Title: Gallus gallus Uncharacterized protein (ADGRL2)

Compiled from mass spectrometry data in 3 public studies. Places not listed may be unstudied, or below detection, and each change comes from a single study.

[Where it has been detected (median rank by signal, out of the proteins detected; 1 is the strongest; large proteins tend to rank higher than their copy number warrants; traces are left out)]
- brain | #1800 of 6300 (1 study)

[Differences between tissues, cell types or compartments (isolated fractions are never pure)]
- migrasomes (collagen) vs cell body, in Gallus gallus embryo cells: 2.1× higher (n=3)

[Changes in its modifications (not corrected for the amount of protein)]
- S1459 phosphorylation (A0A1D5PT55): 4 h incubation at 37.8 °C vs diapause, in chicken embryos (blastoderm): 1.5× lower (n=3)